== Arabidopsis thaliana Pyruvate dehydrogenase E1 component subunit alpha-3, chloroplastic (PDH-E1 ALPHA) ==

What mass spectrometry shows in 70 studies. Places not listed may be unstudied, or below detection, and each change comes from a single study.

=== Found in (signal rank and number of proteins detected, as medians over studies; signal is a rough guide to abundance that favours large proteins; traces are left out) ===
* leaf epidermis; #480 of 3700 (1 study)
* seedling; #530 of 3900 (18 studies, middle half 460 to 640)
* leaf epidermis (Arabidopsis thaliana with Fusarium graminearum); #560 of 3600 (1 study)
* shoot; #660 of 4400 (5 studies, 460 to 980)
* rosette; #520 of 2500 (5 studies, 300 to 780)
* cell suspension culture; #740 of 4800 (1 study)
* seedling (Arabidopsis thaliana with Actinacidiphila cocklensis); #580 of 2400 (1 study)
* seedling (Arabidopsis thaliana with Actinacidiphila bryophytorum); #580 of 2400 (1 study)
* whole plant; #830 of 4600 (5 studies, 400 to 1800)
* root; #920 of 5700 (6 studies, 630 to 1600)
* leaf; #640 of 2500 (15 studies, middle half 500 to 790)
* cultured cells; #790 of 3500 (3 studies, 740 to 1500)
* mature pollen; #850 of 3700 (1 study)
* dry seed; #1000 of 2800 (1 study)
* seed; #1900 of 7800 (1 study)

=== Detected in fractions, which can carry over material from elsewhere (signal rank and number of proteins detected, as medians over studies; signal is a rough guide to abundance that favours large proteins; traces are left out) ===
* leaf, ammonium sulfate fraction; #120 of 1300 (1 study)
* seed, monosomes; #270 of 6300 (1 study)
* leaf, membranes; #240 of 2000 (2 studies, 150 to 330)
* cultured cells, clathrin-coated vesicles; #340 of 3400 (1 study)
* seed, polysomes; #480 of 5300 (1 study)
* hypocotyl, cytosol; #360 of 2900 (1 study)
* cell suspension culture, soluble fraction; #860 of 6000 (1 study)
* leaf, cell wall; #610 of 2300 (1 study)
* root, plasma membrane; #910 of 4800 (1 study)
* shoot, thylakoids; #730 of 2600 (1 study)
* inflorescence, nuclei-enriched extract; #830 of 3200 (1 study)

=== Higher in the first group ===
* dry seeds of Arabidopsis thaliana; YFP-AFP2 overexpression vs Col-0 wild type: 3.4× (n=3)
* seeds of Arabidopsis thaliana accession Cvi-0; imbibed (48 h) vs after-ripened seeds, monosomal fraction: 1.9× (n=3)
* seedlings of Arabidopsis thaliana Col-0; clpc1 mutant vs wild type: 2× (n=3)
* seedlings of Arabidopsis thaliana Col-0; gun1-101 clpc1 double mutant (20 days) vs wild type (11 days): 1.8× (n=3)
* whole seedlings of Arabidopsis thaliana Col-0 grown 3 days in the dark; 48 h white light vs 0 h (etiolated): 1.8× (n=3)
* whole seedlings of Arabidopsis thaliana Col-0 grown 3 days in the dark; 72 h white light vs 0 h (etiolated): 2.2× (n=3)
* whole seedlings of Arabidopsis thaliana Col-0 grown 3 days in the dark; 96 h white light vs 0 h (etiolated): 2.3× (n=3)
* shoots of Arabidopsis thaliana seedlings; 48 h phosphate resupply vs continued phosphate starvation: 1.7× (n=4)

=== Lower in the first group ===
* rosette leaves of Arabidopsis thaliana Col-0 plants; combined high light and chilling stress (72 h) vs control conditions, in Col-0: 1.7× (n=3)
* rosette leaves of hydroponically grown Arabidopsis thaliana Col-0 plants; iron deficiency vs control: 2× (n=4)
* rosette leaves of hydroponically grown Arabidopsis thaliana Col-0 plants; simultaneous copper and iron deficiency vs control: 1.7× (n=4)
* leaves of 28-day-old Arabidopsis thaliana plants; pNHP1 line vs wild type: 1.7× (n=3)
* leaves of 28-day-old Arabidopsis thaliana plants; pNHP2 line vs wild type: 2× (n=3)
* 10-day-old Arabidopsis thaliana Col-0 seedlings grown in liquid culture; flg22 (16 h) vs untreated: 1.6× (n=4)
* 12-day-old Arabidopsis thaliana seedlings; snap33-1 mutant vs wild type: 1.5× (n=3)
* whole Arabidopsis thaliana plants; var1-1 mutant vs wild type, under cold stress at 12 °C: 1.6× (n=3)
* Arabidopsis thaliana plants; carbon starvation vs control with carbon, in atg5 knockout: 2.6× (n=4)
* Arabidopsis thaliana plants; carbon starvation vs control with carbon, in atg7 knockout: 2.8× (n=4)
* Arabidopsis thaliana plants; carbon starvation vs control with carbon, in atg8 nine-gene mutant: 2.3× (n=4)

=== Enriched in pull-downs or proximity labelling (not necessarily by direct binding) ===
* anti-GFP pull-downs of granule-enriched lysate from Arabidopsis thaliana seedlings grown in liquid culture at room temperature; GAPCP1-GFP pull-down vs GFP alone: quantified only in GAPCP1-GFP (n=4)